**CCDC125 – Coiled-coil domain-containing protein 125 in Homo sapiens [Q86Z20]**

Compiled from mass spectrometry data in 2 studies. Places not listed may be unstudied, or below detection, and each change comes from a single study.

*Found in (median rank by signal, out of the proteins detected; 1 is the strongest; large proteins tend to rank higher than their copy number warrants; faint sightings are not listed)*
• iPSC-derived cardiomyocytes [rank 3300 of 6000 (1 study)]

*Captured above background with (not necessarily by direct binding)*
• nucleic acid affinity pull-downs from lysates of human THP-1 cells; double-stranded ISD vs single-stranded ISD DNA: quantified only in dsISD DNA (n=3)
• nucleic acid affinity pull-downs from lysates of human THP-1 cells; RNA:ISD hybrid vs single-stranded ISD DNA: quantified only in RNA:DNA hybrid (n=3)